## Glycine max LOC100780886 (Uncharacterized protein) [C6TAW8]

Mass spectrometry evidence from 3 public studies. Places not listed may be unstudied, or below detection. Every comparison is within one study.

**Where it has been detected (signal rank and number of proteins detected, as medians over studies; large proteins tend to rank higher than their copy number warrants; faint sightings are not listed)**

tofu | #750 of 1300 (1 study)
radicle | #2000 of 3100 (1 study)
root | #3300 of 5500 (1 study)